RAD52-2, DNA repair RAD52-like protein 2, chloroplastic, Arabidopsis thaliana [Q9FIJ4]

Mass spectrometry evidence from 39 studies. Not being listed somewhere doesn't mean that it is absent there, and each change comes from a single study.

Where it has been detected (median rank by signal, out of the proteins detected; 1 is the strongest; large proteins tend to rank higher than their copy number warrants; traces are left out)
• shoot: #750 of 5200 (4 studies, 650 to 1400)
• dry seed: #670 of 2800 (1 study)
• rosette: #910 of 3100 (4 studies, 860 to 1400)
• seed: #670 of 1400 (3 studies, 390 to 690)
• seedling: #1500 of 4300 (17 studies, middle half 1300 to 1800)
• root: #2000 of 6600 (5 studies, 750 to 2700)
• whole plant: #2100 of 4600 (5 studies, 860 to 2900)
• leaf: #1800 of 3200 (4 studies, 1600 to 2600)
• seedling (Arabidopsis thaliana with Actinacidiphila bryophytorum): #1600 of 2400 (1 study)

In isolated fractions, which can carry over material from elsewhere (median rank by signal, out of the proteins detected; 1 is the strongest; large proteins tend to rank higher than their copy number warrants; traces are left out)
• seed, monosomes: #670 of 6300 (1 study)
• seed, polysomes: #1200 of 5300 (1 study)

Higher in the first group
• Cvi-0 vs Col-0, imbibed seeds, monosomal fraction, in seeds of Arabidopsis thaliana accession Cvi-0 vs seeds of Arabidopsis thaliana accession Col-0: 2.5x (n=3)
• Cvi-0 vs Col-0, imbibed seeds, polysomal fraction, in seeds of Arabidopsis thaliana accession Cvi-0 vs seeds of Arabidopsis thaliana accession Col-0: 3.3x (n=3)
• 72 h white light vs 0 h (etiolated), in whole seedlings of Arabidopsis thaliana Col-0 grown 3 days in the dark: 1.9x (n=3)
• 96 h white light vs 0 h (etiolated), in whole seedlings of Arabidopsis thaliana Col-0 grown 3 days in the dark: 1.8x (n=3)
• 150 mM NaCl for 2 days vs untreated, in Col-0, in seedlings of Arabidopsis thaliana Col-0: 4.6x (n=3)
• carbon starvation vs control with carbon, in atg7 knockout, in Arabidopsis thaliana plants: 1.5x (n=4)

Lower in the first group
• 26 h vs 6 h after imbibition, in seeds of Arabidopsis thaliana Col-0: 1.7x (n=3)
• 48 h vs 26 h after imbibition, in seeds of Arabidopsis thaliana Col-0: 1.9x (n=3)